## Dynein regulatory complex subunit 2 (CCDC65) in Homo sapiens [Q8IXS2]

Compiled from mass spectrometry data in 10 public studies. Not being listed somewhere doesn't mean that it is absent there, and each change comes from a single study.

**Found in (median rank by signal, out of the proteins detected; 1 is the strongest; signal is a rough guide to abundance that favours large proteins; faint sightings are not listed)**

sperm; #1400 of 4000 (7 studies, 1000 to 2700)
bronchoalveolar lavage fluid; #1500 of 4600 (1 study)
nasal epithelium ALI culture; #2200 of 4300 (1 study)
nasal epithelium ALI culture (Homo sapiens with Severe acute respiratory syndrome coronavirus 2); #2300 of 4300 (1 study)

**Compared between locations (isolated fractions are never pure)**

FOXJ1-positive vs FOXJ1-negative epithelium [laser-microdissected epithelial cells from human fallopian tube lesions and high-grade serous carcinoma]: 1.8-fold higher (n=25)